== ALDH11A2 (NADP-dependent glyceraldehyde-3-phosphate dehydrogenase), Glycine max ==

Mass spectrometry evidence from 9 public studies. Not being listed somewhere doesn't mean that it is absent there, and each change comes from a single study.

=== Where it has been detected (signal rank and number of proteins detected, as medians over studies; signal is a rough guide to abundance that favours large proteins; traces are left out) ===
leaf [no. 62 of 1900 (3 studies, 56 to 1100)]
alternative protein food [no. 210 of 4300 (1 study)]
miso (microbial community with Glycine max) [no. 240 of 1200 (1 study)]
seed [no. 490 of 3500 (1 study)]
tempeh (microbial community with Glycine max) [no. 370 of 1100 (1 study)]
leaf (Glycine max with Tetranychus urticae) [no. 480 of 840 (1 study)]
radicle [no. 1200 of 3100 (1 study)]
root [no. 3300 of 5500 (1 study)]